Title: A0A287PU20 (Aconitate hydratase), Hordeum vulgare

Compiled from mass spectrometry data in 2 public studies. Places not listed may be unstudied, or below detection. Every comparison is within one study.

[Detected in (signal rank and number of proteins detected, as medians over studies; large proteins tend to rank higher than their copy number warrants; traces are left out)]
root; rank 88 of 1900 (1 study)
shoot; rank 190 of 1800 (1 study)
root tip; rank 470 of 3900 (1 study)

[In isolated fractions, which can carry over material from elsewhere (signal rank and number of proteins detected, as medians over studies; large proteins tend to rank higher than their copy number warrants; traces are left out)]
root tip, chromosome-depleted fraction; rank 410 of 4200 (1 study)
root tip, chromosomes; rank 450 of 3400 (1 study)

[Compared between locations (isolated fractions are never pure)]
shoot vs root, untreated, in Hordeum vulgare: 1.8× lower (n=3)